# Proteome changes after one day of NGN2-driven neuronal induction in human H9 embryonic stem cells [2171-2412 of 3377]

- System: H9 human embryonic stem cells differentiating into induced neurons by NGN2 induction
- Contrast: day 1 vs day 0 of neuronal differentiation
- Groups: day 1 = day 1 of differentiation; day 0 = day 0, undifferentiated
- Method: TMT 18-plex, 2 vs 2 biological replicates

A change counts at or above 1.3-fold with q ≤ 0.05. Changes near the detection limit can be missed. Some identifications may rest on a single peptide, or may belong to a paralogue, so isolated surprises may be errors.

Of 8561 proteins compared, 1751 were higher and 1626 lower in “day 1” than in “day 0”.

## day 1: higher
Cyclin-dependent kinase inhibitor 1B (CDKN1B): 1.5-fold, 2/2 agree, q=0.04; NADH-cytochrome b5 reductase 1 (CYB5R1): 1.5-fold, 2/2 agree, q=0.0009; SH2 domain-containing adapter protein D (SHD): 1.5-fold, 2/2 agree, q=0.003; Nuclear inhibitor of protein phosphatase 1 (PPP1R8): 1.5-fold, 2/2 agree, q=5e-05; Cadherin-6 (CDH6): 1.5-fold, 2/2 agree, q=0.008; Limbic system-associated membrane protein (LSAMP): 1.5-fold, 2/2 agree, q=0.005; Protein FAM114A2 (FAM114A2): 1.5-fold, 2/2 agree, q=4e-05; Protein FAM110A (FAM110A): 1.5-fold, 2/2 agree, q=0.03; Bcl-2-like protein 12 (BCL2L12): 1.5-fold, 2/2 agree, q=0.0006.
MOB kinase activator 3A (MOB3A): 1.5-fold, 2/2 agree, q=0.0006; Aspartate beta-hydroxylase domain-containing protein 2 (ASPHD2): 1.5-fold, 2/2 agree, q=0.002; NADH dehydrogenase [ubiquinone] 1 alpha subcomplex subunit 6 (NDUFA6): 1.5-fold, 2/2 agree, q=0.0007; AMSH-like protease (STAMBPL1): 1.5-fold, 2/2 agree, q=0.002; E3 SUMO-protein ligase PIAS4 (PIAS4): 1.5-fold, 2/2 agree, q=4e-05; Protein O-mannosyl-transferase TMTC2 (TMTC2): 1.5-fold, 2/2 agree, q=0.004; Syntaxin-binding protein 5 (STXBP5): 1.5-fold, 2/2 agree, q=0.004; Origin recognition complex subunit 6 (ORC6): 1.5-fold, 2/2 agree, q=0.0002; Necdin (NDN): 1.5-fold, 2/2 agree, q=0.004.
Prenylcysteine oxidase 1-like (PCYOX1L): 1.5-fold, 2/2 agree, q=8e-05; Ras-specific guanine nucleotide-releasing factor RalGPS2 (RALGPS2): 1.5-fold, 2/2 agree, q=0.0001; N-acetyltransferase ESCO2 (ESCO2): 1.5-fold, 2/2 agree, q=0.003; TBC1 domain family member 8B (TBC1D8B): 1.5-fold, 2/2 agree, q=0.0005; 1-acyl-sn-glycerol-3-phosphate acyltransferase gamma (AGPAT3): 1.5-fold, 2/2 agree, q=0.0002; F-box only protein 42 (FBXO42): 1.5-fold, 2/2 agree, q=0.002; Integrin alpha-1 (ITGA1): 1.5-fold, 2/2 agree, q=0.0001; Cytochrome c oxidase subunit 2 (MT-CO2): 1.5-fold, 2/2 agree, q=0.001; cAMP-responsive element modulator (CREM): 1.5-fold, 2/2 agree, q=0.003.
Cytochrome b5 reductase 4 (CYB5R4): 1.5-fold, 2/2 agree, q=0.0003; Carnitine O-acetyltransferase (CRAT): 1.5-fold, 2/2 agree, q=0.0004; Ubiquitin-conjugating enzyme E2 E3 (UBE2E3): 1.5-fold, 2/2 agree, q=0.0001; UV radiation resistance-associated gene protein (UVRAG): 1.5-fold, 2/2 agree, q=0.001; Ras-related protein Rab-4A (RAB4A): 1.5-fold, 2/2 agree, q=0.0003; XK-related protein 6 (XKR6): 1.5-fold, 2/2 agree, q=0.002; Amyloid protein-binding protein 2 (APPBP2): 1.5-fold, 2/2 agree, q=0.008; Myotrophin (MTPN): 1.5-fold, 2/2 agree, q=0.0002; Coiled-coil domain-containing protein 102A (CCDC102A): 1.5-fold, 2/2 agree, q=0.0001.
Rab GDP dissociation inhibitor alpha (GDI1): 1.5-fold, 2/2 agree, q=0.0001; Protein transport protein Sec61 subunit alpha isoform 1 (SEC61A1): 1.5-fold, 2/2 agree, q=0.0001; Cytokine receptor-like factor 3 (CRLF3): 1.5-fold, 2/2 agree, q=0.0001; Huntingtin-interacting protein 1 (HIP1): 1.5-fold, 2/2 agree, q=0.0001; RPA-related protein RADX (RADX): 1.5-fold, 2/2 agree, q=0.003; Proline-rich protein 14 (PRR14): 1.5-fold, 2/2 agree, q=0.04; Nucleotide sugar transporter SLC35B4 (SLC35B4): 1.5-fold, 2/2 agree, q=0.02; RNA exonuclease 5 (REXO5): 1.5-fold, 2/2 agree, q=0.0003; Protein deacetylase HDAC6 (HDAC6): 1.5-fold, 2/2 agree, q=0.0002.
DNA repair protein complementing XP-A cells (XPA): 1.5-fold, 2/2 agree, q=0.0009; Son of sevenless homolog 2 (SOS2): 1.5-fold, 2/2 agree, q=0.0009; Nuclease EXOG, mitochondrial (EXOG): 1.5-fold, 2/2 agree, q=0.0002; GDH/6PGL endoplasmic bifunctional protein (H6PD): 1.5-fold, 2/2 agree, q=0.0003; Aldo-keto reductase family 1 member C3 (AKR1C3): 1.5-fold, 2/2 agree, q=0.001; E3 ubiquitin-protein ligase HECTD3 (HECTD3): 1.5-fold, 2/2 agree, q=9e-05; Dolichyl-diphosphooligosaccharide--protein glycosyltransferase 48 kDa subunit (DDOST): 1.5-fold, 2/2 agree, q=0.0004; Single-stranded DNA-binding protein 4 (SSBP4): 1.5-fold, 2/2 agree, q=0.006; DNA-binding protein RFXANK (RFXANK): 1.5-fold, 2/2 agree, q=0.0004.
Alpha-soluble NSF attachment protein (NAPA): 1.5-fold, 2/2 agree, q=0.0001; High affinity cAMP-specific and IBMX-insensitive 3',5'-cyclic phosphodiesterase 8A (PDE8A): 1.5-fold, 2/2 agree, q=0.006; Helicase POLQ-like (HELQ): 1.5-fold, 2/2 agree, q=0.0007; Plasma alpha-L-fucosidase (FUCA2): 1.5-fold, 2/2 agree, q=0.0003; Kinesin-like protein KIF21B (KIF21B): 1.5-fold, 2/2 agree, q=0.0002; Leucine-rich repeat and calponin homology domain-containing protein 4 (LRCH4): 1.5-fold, 2/2 agree, q=0.0001; Putative protein-lysine deacylase ABHD14B (ABHD14B): 1.5-fold, 2/2 agree, q=5e-05; SWI/SNF-related matrix-associated actin-dependent regulator of chromatin subfamily A member 2 (SMARCA2): 1.5-fold, 2/2 agree, q=0.003; Nuclear receptor-interacting protein 1 (NRIP1): 1.5-fold, 2/2 agree, q=0.002.
E3 ubiquitin-protein ligase NEDD4 (NEDD4): 1.5-fold, 2/2 agree, q=5e-05; Transmembrane and coiled-coil domains protein 1 (TMCC1): 1.5-fold, 2/2 agree, q=0.0008; Microtubule cross-linking factor 2 (MTCL2): 1.5-fold, 2/2 agree, q=7e-05; Mitogen-activated protein kinase 14 (MAPK14): 1.5-fold, 2/2 agree, q=0.0001; E3 ubiquitin-protein ligase NEDD4-like (NEDD4L): 1.5-fold, 2/2 agree, q=0.0001; Plexin-D1 (PLXND1): 1.5-fold, 2/2 agree, q=5e-05; Regulator of G-protein signaling 12 (RGS12): 1.5-fold, 2/2 agree, q=0.0002; Mitochondrial protein C2orf69 (C2orf69): 1.5-fold, 2/2 agree, q=0.01; Peregrin (BRPF1): 1.5-fold, 2/2 agree, q=0.0003.
Thrombospondin-3 (THBS3): 1.5-fold, 2/2 agree, q=0.009; E3 ubiquitin-protein ligase RNF181 (RNF181): 1.5-fold, 2/2 agree, q=0.0005; Lactoylglutathione lyase (GLO1): 1.5-fold, 2/2 agree, q=7e-05; Dual specificity calcium/calmodulin-dependent 3',5'-cyclic nucleotide phosphodiesterase 1C (PDE1C): 1.5-fold, 2/2 agree, q=0.02; 4-trimethylaminobutyraldehyde dehydrogenase (ALDH9A1): 1.5-fold, 2/2 agree, q=0.0002; Glucosamine-6-phosphate deaminase 2 (GNPDA2): 1.5-fold, 2/2 agree, q=0.001; Homeobox and leucine zipper protein Homez (HOMEZ): 1.5-fold, 2/2 agree, q=0.02; Cdc42 effector protein 4 (CDC42EP4): 1.5-fold, 2/2 agree, q=0.0004; Beta-sarcoglycan (SGCB): 1.5-fold, 2/2 agree, q=0.006.
Transmembrane protein 263 (TMEM263): 1.5-fold, 2/2 agree, q=0.0001; Ganglioside GM2 activator (GM2A): 1.5-fold, 2/2 agree, q=5e-05; TNFAIP3-interacting protein 1 (TNIP1): 1.5-fold, 2/2 agree, q=0.0008; Anthrax toxin receptor 2 (ANTXR2): 1.5-fold, 2/2 agree, q=0.0002; Protein DGCR6L (DGCR6L): 1.5-fold, 2/2 agree, q=0.0002; Protein O-mannosyl-transferase 1 (POMT1): 1.5-fold, 2/2 agree, q=0.0003; Metal transporter CNNM2 (CNNM2): 1.5-fold, 2/2 agree, q=0.0002; Protein YIPF4 (YIPF4): 1.5-fold, 2/2 agree, q=0.003; Survival motor neuron protein (SMN1): 1.5-fold, 2/2 agree, q=0.001.
Protocadherin gamma-C3 (PCDHGC3): 1.5-fold, 2/2 agree, q=0.0009; AP-5 complex subunit mu-1 (AP5M1): 1.5-fold, 2/2 agree, q=0.0003; Serine/threonine-protein phosphatase CPPED1 (CPPED1): 1.5-fold, 2/2 agree, q=0.0009; Nuclear receptor subfamily 2 group C member 2 (NR2C2): 1.5-fold, 2/2 agree, q=0.0001; Protein furry homolog-like (FRYL): 1.5-fold, 2/2 agree, q=5e-05; Transcription factor E2-alpha (TCF3): 1.5-fold, 2/2 agree, q=7e-05; Clathrin light chain A (CLTA): 1.5-fold, 2/2 agree, q=0.01; Lactadherin (MFGE8): 1.5-fold, 2/2 agree, q=0.0001; Sodium-dependent glucose transporter 1 (MFSD4B): 1.5-fold, 2/2 agree, q=0.0007.
UDP-glucose:glycoprotein glucosyltransferase 2 (UGGT2): 1.5-fold, 2/2 agree, q=6e-05; Bombesin receptor-activated protein C6orf89 (C6orf89): 1.5-fold, 2/2 agree, q=0.0007; Methyl-CpG-binding domain protein 1 (MBD1): 1.5-fold, 2/2 agree, q=0.002; ER degradation-enhancing alpha-mannosidase-like protein 3 (EDEM3): 1.5-fold, 2/2 agree, q=0.0002; Rho guanine nucleotide exchange factor 12 (ARHGEF12): 1.5-fold, 2/2 agree, q=6e-05; Zinc transporter SLC39A7 (SLC39A7): 1.5-fold, 2/2 agree, q=0.002; Astrotactin-2 (ASTN2): 1.5-fold, 2/2 agree, q=0.007; S-formylglutathione hydrolase (ESD): 1.5-fold, 2/2 agree, q=6e-05; Toll-interacting protein (TOLLIP): 1.5-fold, 2/2 agree, q=0.0002.
Transmembrane emp24 domain-containing protein 7 (TMED7): 1.5-fold, 2/2 agree, q=0.002; Transmembrane emp24 domain-containing protein 1 (TMED1): 1.5-fold, 2/2 agree, q=0.0007; TGF-beta receptor type-1 (TGFBR1): 1.5-fold, 2/2 agree, q=0.0001; Double-strand break repair protein MRE11 (MRE11): 1.5-fold, 2/2 agree, q=0.003; Syntaxin-1B (STX1B): 1.5-fold, 2/2 agree, q=0.0006; Protein ARK2N (ARK2N): 1.5-fold, 2/2 agree, q=9e-05; Glycogenin-1 (GYG1): 1.5-fold, 2/2 agree, q=0.002; GTP cyclohydrolase 1 feedback regulatory protein (GCHFR): 1.5-fold, 2/2 agree, q=0.0003; Membrane-associated progesterone receptor component 1 (PGRMC1): 1.5-fold, 2/2 agree, q=0.0004.
Polycomb group RING finger protein 3 (PCGF3): 1.5-fold, 2/2 agree, q=0.0006; Band 4.1-like protein 3 (EPB41L3): 1.5-fold, 2/2 agree, q=0.0006; DnaJ homolog subfamily C member 3 (DNAJC3): 1.5-fold, 2/2 agree, q=6e-05; Protocadherin beta-14 (PCDHB14): 1.5-fold, 2/2 agree, q=0.002.

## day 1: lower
Protein-tyrosine kinase 2-beta (PTK2B): 1.4-fold, 2/2 agree, q=0.006; Proteasome assembly chaperone 3 (PSMG3): 1.4-fold, 2/2 agree, q=8e-05; Ribosomal oxygenase 1 (RIOX1): 1.4-fold, 2/2 agree, q=0.0003; Zinc fingers and homeoboxes protein 2 (ZHX2): 1.4-fold, 2/2 agree, q=0.01; TBC1 domain family member 17 (TBC1D17): 1.4-fold, 2/2 agree, q=0.001; Chromatin assembly factor 1 subunit A (CHAF1A): 1.4-fold, 2/2 agree, q=0.004; Microtubule-associated serine/threonine-protein kinase 3 (MAST3): 1.4-fold, 2/2 agree, q=0.003; Queuine tRNA-ribosyltransferase accessory subunit 2 (QTRT2): 1.4-fold, 2/2 agree, q=0.0002; Lysosomal cobalamin transporter ABCD4 (ABCD4): 1.4-fold, 2/2 agree, q=0.0002; Bromodomain-containing protein 7 (BRD7): 1.4-fold, 2/2 agree, q=0.01; Selenide, water dikinase 1 (SEPHS1): 1.4-fold, 2/2 agree, q=0.0002; Ribosome biogenesis protein BRX1 homolog (BRIX1): 1.4-fold, 2/2 agree, q=0.0005; Transmembrane protein 131-like (TMEM131L): 1.4-fold, 2/2 agree, q=0.0001; Isocitrate dehydrogenase [NADP] cytoplasmic (IDH1): 1.4-fold, 2/2 agree, q=8e-05; Nuclear RNA export factor 1 (NXF1): 1.4-fold, 2/2 agree, q=0.0004; Transcription factor Dp-1 (TFDP1): 1.4-fold, 2/2 agree, q=0.0003; Transcription initiation factor TFIID subunit 5 (TAF5): 1.4-fold, 2/2 agree, q=0.0004; E3 ubiquitin-protein ligase COP1 (COP1): 1.4-fold, 2/2 agree, q=0.0006; Sickle tail protein homolog (KIAA1217): 1.4-fold, 2/2 agree, q=9e-05; Nucleoporin Nup43 (NUP43): 1.4-fold, 2/2 agree, q=0.0004; Importin subunit alpha-1 (KPNA2): 1.4-fold, 2/2 agree, q=0.0001; Phospholipase B-like 1 (PLBD1): 1.4-fold, 2/2 agree, q=0.0008; Histone H2A.Z (H2AZ1): 1.4-fold, 2/2 agree, q=0.0005; Ubiquitin carboxyl-terminal hydrolase 28 (USP28): 1.4-fold, 2/2 agree, q=0.0002.
Nuclear pore complex protein Nup88 (NUP88): 1.4-fold, 2/2 agree, q=0.0002; Aldehyde dehydrogenase X, mitochondrial (ALDH1B1): 1.4-fold, 2/2 agree, q=0.0005; Vasculin (GPBP1): 1.4-fold, 2/2 agree, q=0.0001; ORM1-like protein 1 (ORMDL1): 1.4-fold, 2/2 agree, q=9e-05; Rho guanine nucleotide exchange factor 9 (ARHGEF9): 1.4-fold, 2/2 agree, q=0.003; snRNA-activating protein complex subunit 3 (SNAPC3): 1.4-fold, 2/2 agree, q=0.0004; COMM domain-containing protein 10 (COMMD10): 1.4-fold, 2/2 agree, q=0.002; Biorientation of chromosomes in cell division protein 1 (BOD1): 1.4-fold, 2/2 agree, q=0.002; Eukaryotic translation initiation factor 1A, X-chromosomal (EIF1AX): 1.4-fold, 2/2 agree, q=0.0006; Serine/threonine-protein kinase VRK3 (VRK3): 1.4-fold, 2/2 agree, q=0.0005; NADH dehydrogenase [ubiquinone] iron-sulfur protein 3, mitochondrial (NDUFS3): 1.4-fold, 2/2 agree, q=0.002; General transcription factor II-I repeat domain-containing protein 1 (GTF2IRD1): 1.4-fold, 2/2 agree, q=0.0006; Scavenger receptor class B member 1 (SCARB1): 1.4-fold, 2/2 agree, q=0.0002; Ras association domain-containing protein 2 (RASSF2): 1.4-fold, 2/2 agree, q=0.0002; L-lactate dehydrogenase A chain (LDHA): 1.4-fold, 2/2 agree, q=0.0009; Brefeldin A-inhibited guanine nucleotide-exchange protein 1 (ARFGEF1): 1.4-fold, 2/2 agree, q=0.0002; Lipoamide acyltransferase component of branched-chain alpha-keto acid dehydrogenase complex, mitochondrial (DBT): 1.4-fold, 2/2 agree, q=0.0001; KAT8 regulatory NSL complex subunit 1 (KANSL1): 1.4-fold, 2/2 agree, q=0.004; Zinc finger protein 43 (ZNF43): 1.4-fold, 2/2 agree, q=0.004; Serine/threonine-protein kinase MRCK alpha (CDC42BPA): 1.4-fold, 2/2 agree, q=0.0002; Hyccin (HYCC1): 1.4-fold, 2/2 agree, q=0.0002; Chondroitin sulfate synthase 2 (CHPF): 1.4-fold, 2/2 agree, q=0.0001; DnaJ homolog subfamily C member 14 (H0YHG0): 1.4-fold, 2/2 agree, q=0.0002; Refilin-A (RFLNA): 1.4-fold, 2/2 agree, q=0.007.
Dehydrodolichyl diphosphate synthase complex subunit NUS1 (NUS1): 1.4-fold, 2/2 agree, q=0.007; Peroxisomal sarcosine oxidase (PIPOX): 1.4-fold, 2/2 agree, q=9e-05; GRB10-interacting GYF protein 1 (GIGYF1): 1.4-fold, 2/2 agree, q=0.0002; Protein S100-A4 (S100A4): 1.4-fold, 2/2 agree, q=0.0007; Nuclear envelope pore membrane protein POM 121C (POM121C): 1.4-fold, 2/2 agree, q=0.0003; Zinc finger protein ZFP2 (ZFP2): 1.4-fold, 2/2 agree, q=0.02; Nuclear pore complex protein Nup155 (NUP155): 1.4-fold, 2/2 agree, q=0.0001; NEDD4-binding protein 2 (N4BP2): 1.4-fold, 2/2 agree, q=9e-05; Proteasome activator complex subunit 1 (PSME1): 1.4-fold, 2/2 agree, q=0.002; Large ribosomal subunit protein eL38 (RPL38): 1.4-fold, 2/2 agree, q=0.003; ATP-dependent DNA helicase Q4 (RECQL4): 1.4-fold, 2/2 agree, q=0.006; Mitochondrial intermediate peptidase (MIPEP): 1.4-fold, 2/2 agree, q=0.0001; Proline-, glutamic acid- and leucine-rich protein 1 (PELP1): 1.4-fold, 2/2 agree, q=0.0003; DOMON domain-containing protein FRRS1L (FRRS1L): 1.4-fold, 2/2 agree, q=0.004; PHD finger protein 3 (PHF3): 1.4-fold, 2/2 agree, q=0.0002; RNA-binding protein with multiple splicing 2 (RBPMS2): 1.4-fold, 2/2 agree, q=0.01; Targeting protein for Xklp2 (TPX2): 1.4-fold, 2/2 agree, q=0.0002; Vesicle-associated membrane protein 7 (VAMP7): 1.4-fold, 2/2 agree, q=0.0001; RNA-binding motif protein, X chromosome (RBMX): 1.4-fold, 2/2 agree, q=0.0002; Probable RNA polymerase II nuclear localization protein SLC7A6OS (SLC7A6OS): 1.4-fold, 2/2 agree, q=0.04; NAD kinase (NADK): 1.4-fold, 2/2 agree, q=0.0001; Alpha-ketoglutarate-dependent dioxygenase alkB homolog 7, mitochondrial (ALKBH7): 1.4-fold, 2/2 agree, q=0.0005; Serine/threonine-protein kinase 36 (STK36): 1.4-fold, 2/2 agree, q=0.003; [Pyruvate dehydrogenase (acetyl-transferring)] kinase isozyme 1, mitochondrial (PDK1): 1.4-fold, 2/2 agree, q=0.0007.
Ras-related protein Rab-19 (RAB19): 1.4-fold, 2/2 agree, q=0.002; CBP80/20-dependent translation initiation factor (CTIF): 1.4-fold, 2/2 agree, q=0.0008; GTP-binding protein Rheb (RHEB): 1.4-fold, 2/2 agree, q=0.0001; Serine/threonine-protein kinase N1 (PKN1): 1.4-fold, 2/2 agree, q=0.0003; Calcium-regulated heat-stable protein 1 (CARHSP1): 1.4-fold, 2/2 agree, q=0.0003; Transmembrane gamma-carboxyglutamic acid protein 1 (PRRG1): 1.4-fold, 2/2 agree, q=0.003; Ankyrin-2 (ANK2): 1.4-fold, 2/2 agree, q=0.0002; Paired amphipathic helix protein Sin3a (SIN3A): 1.4-fold, 2/2 agree, q=0.0001; Ras-related protein Rab-13 (RAB13): 1.4-fold, 2/2 agree, q=0.0001; Protein sprouty homolog 1 (SPRY1): 1.4-fold, 2/2 agree, q=0.005; Sodium-dependent phosphate transporter 1 (SLC20A1): 1.4-fold, 2/2 agree, q=0.0003; Metal transporter CNNM3 (CNNM3): 1.4-fold, 2/2 agree, q=0.002; Scaffold attachment factor B1 (SAFB): 1.4-fold, 2/2 agree, q=0.0002; Sodium/myo-inositol cotransporter (SLC5A3): 1.4-fold, 2/2 agree, q=0.003; Dual specificity protein phosphatase CDC14B (CDC14B): 1.4-fold, 2/2 agree, q=0.03; Serine/threonine-protein phosphatase PP1-gamma catalytic subunit (PPP1CC): 1.4-fold, 2/2 agree, q=0.0002; Myelin-associated neurite-outgrowth inhibitor (FAM168B): 1.4-fold, 2/2 agree, q=0.006; Max-binding protein MNT (MNT): 1.4-fold, 2/2 agree, q=0.003; Protein SCAF11 (SCAF11): 1.4-fold, 2/2 agree, q=0.0002; Proteasome adapter and scaffold protein ECM29 (ECPAS): 1.4-fold, 2/2 agree, q=0.0001; Zinc finger protein 646 (ZNF646): 1.4-fold, 2/2 agree, q=0.0004; Nuclear pore glycoprotein p62 (NUP62): 1.4-fold, 2/2 agree, q=0.0001; Coiled-coil and C2 domain-containing protein 1A (CC2D1A): 1.4-fold, 2/2 agree, q=0.0002; Chitobiosyldiphosphodolichol beta-mannosyltransferase (ALG1): 1.4-fold, 2/2 agree, q=0.0004.
Retrotransposon Gag-like protein 8B (RTL8B): 1.4-fold, 2/2 agree, q=0.0006; Denticleless protein homolog (DTL): 1.4-fold, 2/2 agree, q=0.0003; PH-interacting protein (PHIP): 1.4-fold, 2/2 agree, q=0.002; Nectin-3 (NECTIN3): 1.4-fold, 2/2 agree, q=0.002; Protein sel-1 homolog 3 (SEL1L3): 1.4-fold, 2/2 agree, q=0.0004; Zinc finger protein RFP (TRIM27): 1.4-fold, 2/2 agree, q=0.0008; DNA topoisomerase 3-beta-1 (TOP3B): 1.4-fold, 2/2 agree, q=0.0001; Serine/threonine-protein kinase 24 (STK24): 1.4-fold, 2/2 agree, q=0.0001; E3 ubiquitin-protein ligase UBR5 (UBR5): 1.4-fold, 2/2 agree, q=0.0003; Chromatin target of PRMT1 protein (CHTOP): 1.4-fold, 2/2 agree, q=0.0005; Ubiquitin carboxyl-terminal hydrolase 42 (USP42): 1.4-fold, 2/2 agree, q=0.002; E3 SUMO-protein ligase ZNF451 (ZNF451): 1.4-fold, 2/2 agree, q=0.004; Ras-related protein Rab-5A (RAB5A): 1.4-fold, 2/2 agree, q=0.0003; IQ motif and SEC7 domain-containing protein 2 (IQSEC2): 1.4-fold, 2/2 agree, q=0.006; BRCA1-associated protein (BRAP): 1.4-fold, 2/2 agree, q=0.0002; Mediator of RNA polymerase II transcription subunit 15 (MED15): 1.4-fold, 2/2 agree, q=0.001; Catechol O-methyltransferase (COMT): 1.4-fold, 2/2 agree, q=0.0008; Thioredoxin-like protein 4A (TXNL4A): 1.4-fold, 2/2 agree, q=0.0002; Protein chibby homolog 1 (CBY1): 1.4-fold, 2/2 agree, q=0.004; Tyrosyl-DNA phosphodiesterase 1 (TDP1): 1.4-fold, 2/2 agree, q=0.0001; Low-density lipoprotein receptor (LDLR): 1.4-fold, 2/2 agree, q=0.0007; Phospholipid-transporting ATPase IG (ATP11C): 1.4-fold, 2/2 agree, q=0.0001; FAS-associated death domain protein (FADD): 1.4-fold, 2/2 agree, q=0.0003; Polypeptide N-acetylgalactosaminyltransferase 9 (GALNT9): 1.4-fold, 2/2 agree, q=0.05.
Tastin (TROAP): 1.4-fold, 2/2 agree, q=0.0008.